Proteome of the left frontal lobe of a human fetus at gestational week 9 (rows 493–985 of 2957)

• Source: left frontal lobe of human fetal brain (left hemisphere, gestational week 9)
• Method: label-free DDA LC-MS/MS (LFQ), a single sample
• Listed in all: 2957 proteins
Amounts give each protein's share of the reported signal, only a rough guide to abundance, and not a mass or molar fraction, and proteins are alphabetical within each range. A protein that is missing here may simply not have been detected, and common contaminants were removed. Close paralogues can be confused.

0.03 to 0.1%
Gene	Protein
ACO2	Aconitate hydratase, mitochondrial
ACOT7	Cytosolic acyl coenzyme A thioester hydrolase
ACP1	Low molecular weight phosphotyrosine protein phosphatase
ANXA6	Annexin A6
AP2B1	AP-2 complex subunit beta
APOH	Beta-2-glycoprotein 1
ARF4	ADP-ribosylation factor 4
ATP2A2	Sarcoplasmic/endoplasmic reticulum calcium ATPase 2
ATP5F1D	ATP synthase F(1) complex subunit delta, mitochondrial
CHMP4B	Charged multivesicular body protein 4b
CNDP2	Cytosolic non-specific dipeptidase
COX6B1	Cytochrome c oxidase subunit 6B1
CS	Citrate synthase, mitochondrial
DCLK1	Serine/threonine-protein kinase DCLK1
DPYSL4	Dihydropyrimidinase-related protein 4
EIF4EBP2	Eukaryotic translation initiation factor 4E-binding protein 2
FHL1	Four and a half LIM domains protein 1
GART	Trifunctional purine biosynthetic protein adenosine-3
GRHPR	Glyoxylate reductase/hydroxypyruvate reductase
HACD3	Very-long-chain (3R)-3-hydroxyacyl-CoA dehydratase 3
HADHA	Trifunctional enzyme subunit alpha, mitochondrial
MCM5	DNA replication licensing factor MCM5
MCM7	DNA replication licensing factor MCM7
MTHFD1	C-1-tetrahydrofolate synthase, cytoplasmic
MYH9	Myosin-9
NFIA	Nuclear factor 1 A-type
NUCKS1	Nuclear ubiquitous casein and cyclin-dependent kinase substrate 1
NUDT21	Cleavage and polyadenylation specificity factor subunit 5
PABPC1	Polyadenylate-binding protein 1
PCMT1	Protein-L-isoaspartate(D-aspartate) O-methyltransferase
PPP1CB	Serine/threonine-protein phosphatase PP1-beta catalytic subunit
PRKDC	DNA-dependent protein kinase catalytic subunit
PSAT1	Phosphoserine aminotransferase
PSMA7	Proteasome subunit alpha type-7
PSMB5	Proteasome subunit beta type-5
PSMB6	Proteasome subunit beta type-6
PSPC1	Paraspeckle component 1
PTPRZ1	Receptor-type tyrosine-protein phosphatase zeta
PUF60	Poly(U)-binding-splicing factor PUF60
RAB11B/RAB11A	Ras-related protein Rab-11B
RAD23B	UV excision repair protein RAD23 homolog B
RDX	Radixin
RPL13	Large ribosomal subunit protein eL13
RPL17	Large ribosomal subunit protein uL22
RPL21	Large ribosomal subunit protein eL21
RPN2	Dolichyl-diphosphooligosaccharide--protein glycosyltransferase subunit 2
RPS20	Small ribosomal subunit protein uS10
RPS24	Small ribosomal subunit protein eS24
RPS27	Small ribosomal subunit protein eS27
RTCB	RNA-splicing ligase RtcB homolog
SF3B1	Splicing factor 3B subunit 1
SMARCC2	SWI/SNF complex subunit SMARCC2
SNRPA	U1 small nuclear ribonucleoprotein A
TARDBP	TAR DNA-binding protein 43
TBCA	Tubulin-specific chaperone A
WDR1	WD repeat-containing protein 1

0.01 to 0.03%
Symbol	Description
AASDHPPT	L-aminoadipate-semialdehyde dehydrogenase-phosphopantetheinyl transferase
ACAA2	3-ketoacyl-CoA thiolase, mitochondrial
ACAT1	Acetyl-CoA acetyltransferase, mitochondrial
ACLY	ATP-citrate synthase
ACTN1	Alpha-actinin-1
ACTR3	Actin-related protein 3
ADD1	Alpha-adducin
ADRM1	Proteasomal ubiquitin receptor ADRM1
AFDN	Afadin
AK1	Adenylate kinase isoenzyme 1
AKAP12	A-kinase anchor protein 12
AKR7A2	Aflatoxin B1 aldehyde reductase member 2
ANKFY1	Rabankyrin-5
ANXA1	Annexin A1
AP2A1	AP-2 complex subunit alpha-1
AP2A2	AP-2 complex subunit alpha-2
AP2M1	AP-2 complex subunit mu
API5	Apoptosis inhibitor 5
APMAP	Adipocyte plasma membrane-associated protein
APOB	Apolipoprotein B-100
ARGLU1	Arginine and glutamate-rich protein 1
ARPC1A	Actin-related protein 2/3 complex subunit 1A
ARPC2	Actin-related protein 2/3 complex subunit 2
ARPC3	Actin-related protein 2/3 complex subunit 3
ARPC4	Actin-related protein 2/3 complex subunit 4
ARPC5	Actin-related protein 2/3 complex subunit 5
ATOX1	Copper transport protein ATOX1
ATP1A1	Sodium/potassium-transporting ATPase subunit alpha-1
ATP5F1C	ATP synthase F(1) complex subunit gamma, mitochondrial
ATP5ME	ATP synthase F(0) complex subunit e, mitochondrial
ATP5PD	ATP synthase peripheral stalk subunit d, mitochondrial
ATP5PF	ATP synthase peripheral stalk subunit F6, mitochondrial
ATP5PO	ATP synthase peripheral stalk subunit OSCP, mitochondrial
ATP6V1A	V-type proton ATPase catalytic subunit A
ATP6V1G1	V-type proton ATPase subunit G 1
ATXN10	Ataxin-10
BCCIP	BRCA2 and CDKN1A-interacting protein
BCLAF1	Bcl-2-associated transcription factor 1
BUB3	Mitotic checkpoint protein BUB3
BZW1	eIF5-mimic protein 2
C1QBP	Complement component 1 Q subcomponent-binding protein, mitochondrial
CACYBP	Calcyclin-binding protein
CALU	Calumenin
CAMK2D	Calcium/calmodulin-dependent protein kinase type II subunit delta
CAPZA2	F-actin-capping protein subunit alpha-2
CASK	Peripheral plasma membrane protein CASK
CBX1	Chromobox protein homolog 1
CCAR2	Cell cycle and apoptosis regulator protein 2
CD81	CD81 antigen
CDC37	Hsp90 co-chaperone Cdc37
CDH2	Cadherin-2
CDK1	Cyclin-dependent kinase 1
CELF1	CUGBP Elav-like family member 1
CELF2	CUGBP Elav-like family member 2
CHD4	Chromodomain-helicase-DNA-binding protein 4
CHD7/CHD9	Chromodomain-helicase-DNA-binding protein 7
CHMP1B	Charged multivesicular body protein 1b
CHTOP	Chromatin target of PRMT1 protein
CKAP4	Cytoskeleton-associated protein 4
CLTA	Clathrin light chain A
CNP	2',3'-cyclic-nucleotide 3'-phosphodiesterase
COL1A1	Collagen alpha-1(I) chain
COL1A2	Collagen alpha-2(I) chain
COPA	Coatomer subunit alpha
COPB2	Coatomer subunit beta'
CORO1A	Coronin-1A
COTL1	Coactosin-like protein
COX4I1	Cytochrome c oxidase subunit 4 isoform 1, mitochondrial
COX5A	Cytochrome c oxidase subunit 5A, mitochondrial
COX5B	Cytochrome c oxidase subunit 5B, mitochondrial
CPNE3	Copine-3
CPSF6	Cleavage and polyadenylation specificity factor subunit 6
CRABP1	Cellular retinoic acid-binding protein 1
CRKL	Crk-like protein
CROCC	Rootletin
CSDE1	Cold shock domain-containing protein E1
CSNK2B	Casein kinase II subunit beta
CSRP2	Cysteine and glycine-rich protein 2
CSTB	Cystatin-B
CTBP1	C-terminal-binding protein 1
CTBP2	C-terminal-binding protein 2
CTNNB1	Catenin beta-1
CTNND1	Catenin delta-1
CTSD	Cathepsin D
CTTN	Src substrate cortactin
CUL3	Cullin-3
CXADR	Coxsackievirus and adenovirus receptor
CYB5R3	NADH-cytochrome b5 reductase 3
CZIB	CXXC motif containing zinc binding protein
DAD1	Dolichyl-diphosphooligosaccharide--protein glycosyltransferase subunit DAD1
DARS1	Aspartate--tRNA ligase, cytoplasmic
DBNL	Drebrin-like protein
DCTN1	Dynactin subunit 1
DCTN4	Dynactin subunit 4
DDAH1	N(G),N(G)-dimethylarginine dimethylaminohydrolase 1
DDB1	DNA damage-binding protein 1
DDT/DDTL	D-dopachrome decarboxylase
DDX19A	ATP-dependent RNA helicase DDX19A
DDX23	Probable ATP-dependent RNA helicase DDX23
DDX3X	ATP-dependent RNA helicase DDX3X
DHX15	ATP-dependent RNA helicase DHX15
DIABLO	Diablo IAP-binding mitochondrial protein
DLD	Dihydrolipoyl dehydrogenase, mitochondrial
DLST	Dihydrolipoyllysine-residue succinyltransferase component of 2-oxoglutarate dehydrogenase complex, mitochondrial
DNAJA1	DnaJ homolog subfamily A member 1
DNAJC11	DnaJ homolog subfamily C member 11
DNAJC8	DnaJ homolog subfamily C member 8
DNMT1	DNA (cytosine-5)-methyltransferase 1
DPP3	Dipeptidyl peptidase 3
DPY30	Protein dpy-30 homolog
DUT	Deoxyuridine 5'-triphosphate nucleotidohydrolase, mitochondrial
DYNC1I2	Cytoplasmic dynein 1 intermediate chain 2
DYNC1LI2	Cytoplasmic dynein 1 light intermediate chain 2
DYNLL2	Dynein light chain 2, cytoplasmic
DYNLT1	Dynein light chain Tctex-type 1
ECH1	Delta(3,5)-Delta(2,4)-dienoyl-CoA isomerase, mitochondrial
ECHS1	Enoyl-CoA hydratase, mitochondrial
ECI1	Enoyl-CoA delta isomerase 1, mitochondrial
EDF1	Endothelial differentiation-related factor 1
EFNB1	Ephrin-B1
EIF1	Eukaryotic translation initiation factor 1
EIF2S1	Eukaryotic translation initiation factor 2 subunit 1
EIF2S3/EIF2S3B	Eukaryotic translation initiation factor 2 subunit 3
EIF3A	Eukaryotic translation initiation factor 3 subunit A
EIF3B	Eukaryotic translation initiation factor 3 subunit B
EIF3C/EIF3CL	Eukaryotic translation initiation factor 3 subunit C
EIF3D	Eukaryotic translation initiation factor 3 subunit D
EIF3H	Eukaryotic translation initiation factor 3 subunit H
EIF3I	Eukaryotic translation initiation factor 3 subunit I
EIF3K	Eukaryotic translation initiation factor 3 subunit K
EIF3L	Eukaryotic translation initiation factor 3 subunit L
EIF3M	Eukaryotic translation initiation factor 3 subunit M
EIF4A2	Eukaryotic initiation factor 4A-II
EIF4B	Eukaryotic translation initiation factor 4B
EIF4E	Eukaryotic translation initiation factor 4E
EIF4H	Eukaryotic translation initiation factor 4H
EIF6	Eukaryotic translation initiation factor 6
ELAVL4	ELAV-like protein 4
ELOB	Elongin-B
ELOC	Elongin-C
EPB41L3	Band 4.1-like protein 3
EPRS1	Bifunctional glutamate/proline--tRNA ligase
ERP29	Endoplasmic reticulum resident protein 29
EXOC5	Exocyst complex component 5
FAM98B	Protein FAM98B
FARSA	Phenylalanine--tRNA ligase alpha subunit
FBLN1	Fibulin-1
FDFT1	Squalene synthase
FDPS	Farnesyl pyrophosphate synthase
FGFBP3	Fibroblast growth factor-binding protein 3
FH	Fumarate hydratase, mitochondrial
FIS1	Mitochondrial fission 1 protein
FKBP2	Peptidyl-prolyl cis-trans isomerase FKBP2
FKBP3	Peptidyl-prolyl cis-trans isomerase FKBP3
FLII	Protein flightless-1 homolog
FLNB	Filamin-B
FUBP3	Far upstream element-binding protein 3
G3BP2	Ras GTPase-activating protein-binding protein 2
GEMIN5	Gem-associated protein 5
GGCT	Gamma-glutamylcyclotransferase
GIT1	ARF GTPase-activating protein GIT1
GLOD4	Glyoxalase domain-containing protein 4
GLRX3	Glutaredoxin-3
GLUD1/GLUD2	Glutamate dehydrogenase 1, mitochondrial
GMPS	GMP synthase [glutamine-hydrolyzing]
GNAS	Guanine nucleotide-binding protein G(s) subunit alpha isoforms XLas
GNG4	Guanine nucleotide-binding protein G(I)/G(S)/G(O) subunit gamma-4
GNPDA1	Glucosamine-6-phosphate deaminase 1
GOT1	Aspartate aminotransferase, cytoplasmic
GPC2	Glypican-2
GPSM1	G-protein-signaling modulator 1
GSK3B	Glycogen synthase kinase-3 beta
GSN	Gelsolin
GSPT1	Eukaryotic peptide chain release factor GTP-binding subunit ERF3A
GSTM2	Glutathione S-transferase Mu 2
GTPBP1	GTP-binding protein 1
H1-0	Histone H1.0
H1-1	Histone H1.1
HADHB	Trifunctional enzyme subunit beta, mitochondrial
HCFC1	Host cell factor 1
HDGFL2	Hepatoma-derived growth factor-related protein 2
HINT1	Adenosine 5'-monophosphoramidase HINT1
HMGA1	High mobility group protein HMG-I/HMG-Y
HMGCS1	Hydroxymethylglutaryl-CoA synthase, cytoplasmic
HNRNPH2	Heterogeneous nuclear ribonucleoprotein H2
HNRNPUL1	Heterogeneous nuclear ribonucleoprotein U-like protein 1
HSD17B10	3-hydroxyacyl-CoA dehydrogenase type-2
HSD17B12	Very-long-chain 3-oxoacyl-CoA reductase
HSPH1	Heat shock protein 105 kDa
HUWE1	E3 ubiquitin-protein ligase HUWE1
HYOU1	Hypoxia up-regulated protein 1
IDI1	Isopentenyl-diphosphate Delta-isomerase 1
IGF2BP2	Insulin-like growth factor 2 mRNA-binding protein 2
IGF2BP3	Insulin-like growth factor 2 mRNA-binding protein 3
IGHG1	Immunoglobulin gamma-1 heavy chain
IGKC	Immunoglobulin kappa constant
IMMT	MICOS complex subunit MIC60
INA	Alpha-internexin
IPO7	Importin-7
IPO9	Importin-9
IRGQ	Immunity-related GTPase family Q protein
ITGB1	Integrin beta-1
ITIH2	Inter-alpha-trypsin inhibitor heavy chain H2
JPT2	Jupiter microtubule associated homolog 2
KARS1	Lysine--tRNA ligase
KIF5B	Kinesin-1 heavy chain
KLC1	Kinesin light chain 1
KPNA4	Importin subunit alpha-3
KTN1	Kinectin
LANCL1	Glutathione S-transferase LANCL1
LARS1	Leucine--tRNA ligase, cytoplasmic
LGALS3BP	Galectin-3-binding protein
LRPPRC	Leucine-rich PPR motif-containing protein, mitochondrial
LRRC47	Leucine-rich repeat-containing protein 47
LRRC59	Leucine-rich repeat-containing protein 59
LSM3	U6 snRNA-associated Sm-like protein LSm3
LSM5	U6 snRNA-associated Sm-like protein LSm5
LUC7L2	Putative RNA-binding protein Luc7-like 2
LUC7L3	Luc7-like protein 3
LYPLA1	Acyl-protein thioesterase 1
MAGOH	Protein mago nashi homolog
MAPK1	Mitogen-activated protein kinase 1
MAT2B	Methionine adenosyltransferase 2 subunit beta
MDK	Midkine
MSI1	RNA-binding protein Musashi homolog 1
MTA2	Metastasis-associated protein MTA2
MTPN	Myotrophin
MYEF2	Myelin expression factor 2
NAGK	N-acetyl-D-glucosamine kinase
NAPA	Alpha-soluble NSF attachment protein
NARS1	Asparagine--tRNA ligase, cytoplasmic
NCAN	Neurocan core protein
NDUFA4	Cytochrome c oxidase subunit NDUFA4
NDUFS1	NADH-ubiquinone oxidoreductase 75 kDa subunit, mitochondrial
NFIB	Nuclear factor 1 B-type
NHERF1	Na(+)/H(+) exchange regulatory cofactor NHE-RF1
NHERF2	Na(+)/H(+) exchange regulatory cofactor NHE-RF2
NIPSNAP1	Protein NipSnap homolog 1
NLGN4X/NLGN4Y	Neuroligin-4, X-linked
NNT	NAD(P) transhydrogenase, mitochondrial
NOVA2	RNA-binding protein Nova-2
NPEPPS	Puromycin-sensitive aminopeptidase
NSFL1C	NSFL1 cofactor p47
NUP153	Nuclear pore complex protein Nup153
NUTF2	Nuclear transport factor 2
OTUB1	Ubiquitin thioesterase OTUB1
PABPN1	Polyadenylate-binding protein 2
PAFAH1B2	Platelet-activating factor acetylhydrolase IB subunit alpha2
PAK2	Serine/threonine-protein kinase PAK 2
PALM	Paralemmin-1
PDAP1	28 kDa heat- and acid-stable phosphoprotein
PDCD5	Programmed cell death protein 5
PDHB	Pyruvate dehydrogenase E1 component subunit beta, mitochondrial
PDIA4	Protein disulfide-isomerase A4
PEA15	Astrocytic phosphoprotein PEA-15
PFAS	Phosphoribosylformylglycinamidine synthase
PFDN2	Prefoldin subunit 2
PFDN5	Prefoldin subunit 5
PFDN6	Prefoldin subunit 6
PFKL	ATP-dependent 6-phosphofructokinase, liver type
PGLS	6-phosphogluconolactonase
PGM1	Phosphoglucomutase-1
PGRMC1	Membrane-associated progesterone receptor component 1
PHPT1	14 kDa phosphohistidine phosphatase
PI4KA	Phosphatidylinositol 4-kinase alpha
PIN1	Peptidyl-prolyl cis-trans isomerase NIMA-interacting 1
PLIN3	Perilipin-3
PON2	Serum paraoxonase/arylesterase 2
PPIL1	Peptidyl-prolyl cis-trans isomerase-like 1
PPP1CA	Serine/threonine-protein phosphatase PP1-alpha catalytic subunit
PPP1R12A	Protein phosphatase 1 regulatory subunit 12A
PPP1R14B	Protein phosphatase 1 regulatory subunit 14B
PRKACB	cAMP-dependent protein kinase catalytic subunit beta
PRPF8	Pre-mRNA-processing-splicing factor 8
PRPS1	Ribose-phosphate pyrophosphokinase 1
PRXL2A	Peroxiredoxin-like 2A
PSAP	Prosaposin
PSMA1	Proteasome subunit alpha type-1
PSMA3	Proteasome subunit alpha type-3
PSMA4	Proteasome subunit alpha type-4
PSMB1	Proteasome subunit beta type-1
PSMB2	Proteasome subunit beta type-2
PSMB3	Proteasome subunit beta type-3
PSMB4	Proteasome subunit beta type-4
PSMB7	Proteasome subunit beta type-7
PSMC1	26S proteasome regulatory subunit 4
PSMC2	26S proteasome regulatory subunit 7
PSMC3	26S proteasome regulatory subunit 6A
PSMC5	26S proteasome regulatory subunit 8
PSMC6	26S proteasome regulatory subunit 10B
PSMD1	26S proteasome non-ATPase regulatory subunit 1
PSMD11	26S proteasome non-ATPase regulatory subunit 11
PSMD13	26S proteasome non-ATPase regulatory subunit 13
PSMD2	26S proteasome non-ATPase regulatory subunit 2
PSMD3	26S proteasome non-ATPase regulatory subunit 3
PSMD4	26S proteasome non-ATPase regulatory subunit 4
PSPH	Phosphoserine phosphatase
PYGB	Glycogen phosphorylase, brain form
QDPR	Dihydropteridine reductase
QKI	KH domain-containing RNA-binding protein QKI
RAB10	Ras-related protein Rab-10
RAB14	Ras-related protein Rab-14
RAB18	Ras-related protein Rab-18
RAB1B	Ras-related protein Rab-1B
RAB35	Ras-related protein Rab-35
RAB3A	Ras-related protein Rab-3A
RAB8B	Ras-related protein Rab-8B
RAE1	mRNA export factor RAE1
RALA	Ras-related protein Ral-A
RBBP7	Histone-binding protein RBBP7
RBM14	RNA-binding protein 14
RBM39	RNA-binding protein 39
RBM4	RNA-binding protein 4
RBM8A	RNA-binding protein 8A
RCC1	Regulator of chromosome condensation
RCC2	Protein RCC2
RCN1	Reticulocalbin-1
RCN2	Reticulocalbin-2
REEP5	Receptor expression-enhancing protein 5
RO60	RNA-binding protein RO60
RPA1	Replication protein A 70 kDa DNA-binding subunit
RPA2	Replication protein A 32 kDa subunit
RPA3	Replication protein A 14 kDa subunit
RPL14	Large ribosomal subunit protein eL14
RPL27A	Large ribosomal subunit protein uL15
RPL34	Large ribosomal subunit protein eL34
RPL35A	Large ribosomal subunit protein eL33
RPL37A	Large ribosomal subunit protein eL43
RPL6	Large ribosomal subunit protein eL6
RPN1	Dolichyl-diphosphooligosaccharide--protein glycosyltransferase subunit 1
RPRD1B	Regulation of nuclear pre-mRNA domain-containing protein 1B
RPS27L	Ribosomal protein eS27-like
RPS9	Small ribosomal subunit protein uS4
RRM1	Ribonucleoside-diphosphate reductase large subunit
RTRAF	RNA transcription, translation and transport factor protein
RUFY3	Protein RUFY3
RUVBL1	RuvB-like 1
RUVBL2	RuvB-like 2
SAE1	SUMO-activating enzyme subunit 1
SAP18	Histone deacetylase complex subunit SAP18
SAR1A	Small COPII coat GTPase SAR1A
SARS1	Serine--tRNA ligase, cytoplasmic
SEC13	Protein SEC13 homolog
SEC22B	Vesicle-trafficking protein SEC22b
SEC61B	Protein transport protein Sec61 subunit beta
SEPTIN3	Neuronal-specific septin-3
SEPTIN9	Septin-9
SF1	Splicing factor 1
SF3A1	Splicing factor 3A subunit 1
SF3A2	Splicing factor 3A subunit 2
SF3A3	Splicing factor 3A subunit 3
SF3B5	Splicing factor 3B subunit 5
SF3B6	Splicing factor 3B subunit 6
SGTA	Small glutamine-rich tetratricopeptide repeat-containing protein alpha
SHMT2	Serine hydroxymethyltransferase, mitochondrial
SKP1	S-phase kinase-associated protein 1
SLC1A3	Excitatory amino acid transporter 1
SLC25A11	Mitochondrial 2-oxoglutarate/malate carrier protein
SLC25A24	Mitochondrial adenyl nucleotide antiporter SLC25A24
SMAP	Small acidic protein
SMARCA4	SWI/SNF-related matrix-associated actin-dependent regulator of chromatin subfamily A member 4
SMARCA5	SWI/SNF-related matrix-associated actin-dependent regulator of chromatin subfamily A member 5
SMC1A	Structural maintenance of chromosomes protein 1A
SMC3	Structural maintenance of chromosomes protein 3
SMS	Spermine synthase
SNCB	Beta-synuclein
SND1	Staphylococcal nuclease domain-containing protein 1
SNRNP200	U5 small nuclear ribonucleoprotein 200 kDa helicase
SNRNP70	U1 small nuclear ribonucleoprotein 70 kDa
SNRPA1	U2 small nuclear ribonucleoprotein A'
SNRPE	Small nuclear ribonucleoprotein E
SNRPF	Small nuclear ribonucleoprotein F
SNRPN/SNRPB	Small nuclear ribonucleoprotein-associated protein N
SNU13	NHP2-like protein 1
SNX6	Sorting nexin-6
SORD	Sorbitol dehydrogenase
SOX2	Transcription factor SOX-2
SOX3	Transcription factor SOX-3
SPC24	Kinetochore protein Spc24
SRP68	Signal recognition particle subunit SRP68
SRRT	Serrate RNA effector molecule homolog
SRSF6	Serine/arginine-rich splicing factor 6
SRSF9	Serine/arginine-rich splicing factor 9
SSR1	Translocon-associated protein subunit alpha
SSRP1	FACT complex subunit SSRP1
STRAP	Serine-threonine kinase receptor-associated protein
STXBP1	Syntaxin-binding protein 1
SUPT16H	FACT complex subunit SPT16
TAGLN3	Transgelin-3
TBC1D13	TBC1 domain family member 13
TCEAL3/TCEAL6	Transcription elongation factor A protein-like 3
THY1	Thy-1 membrane glycoprotein
TLN1	Talin-1
TMA7	Translation machinery-associated protein 7
TMED2	Transmembrane emp24 domain-containing protein 2
TMED9	Transmembrane emp24 domain-containing protein 9
TOMM40	Mitochondrial import receptor subunit TOM40 homolog
TOP2B	DNA topoisomerase 2-beta
TP53BP1	TP53-binding protein 1
TPM2	Tropomyosin beta chain
TRA2A	Transformer-2 protein homolog alpha
TRA2B	Transformer-2 protein homolog beta
TRIR	Telomerase RNA component interacting RNase
TSN	Translin
TSNAX	Translin-associated protein X
TUBB2A	Tubulin beta-2A chain
TXNDC5	Thioredoxin domain-containing protein 5
U2AF1/U2AF1L4	Splicing factor U2AF 35 kDa subunit
UBA2	SUMO-activating enzyme subunit 2
UBAP2L	Ubiquitin-associated protein 2-like
UBE2D3	Ubiquitin-conjugating enzyme E2 D3
UBE2I	SUMO-conjugating enzyme UBC9
UBE2L3/UBE2L5	Ubiquitin-conjugating enzyme E2 L3
UBE2M	NEDD8-conjugating enzyme Ubc12
UBE2V1	Ubiquitin-conjugating enzyme E2 variant 1
UBQLN1	Ubiquilin-1
UBQLN2	Ubiquilin-2
UBTF	Nucleolar transcription factor 1
UBXN1	UBX domain-containing protein 1
UFM1	Ubiquitin-fold modifier 1
UGDH	UDP-glucose 6-dehydrogenase
UQCRB	Cytochrome b-c1 complex subunit 7
UQCRC1	Cytochrome b-c1 complex subunit 1, mitochondrial
UQCRFS1/UQCRFS1P1	Cytochrome b-c1 complex subunit Rieske, mitochondrial
VAMP2	Vesicle-associated membrane protein 2
VAT1	Synaptic vesicle membrane protein VAT-1 homolog
VBP1	Prefoldin subunit 3
VCAN	Versican core protein
VCL	Vinculin
VDAC3	Non-selective voltage-gated ion channel VDAC3
VPS26A	Vacuolar protein sorting-associated protein 26A
VPS28	Vacuolar protein sorting-associated protein 28 homolog
VPS35	Vacuolar protein sorting-associated protein 35
VTA1	Vacuolar protein sorting-associated protein VTA1 homolog
WDR82	WD repeat-containing protein 82
XPO1	Exportin-1
ZNF428	Zinc finger protein 428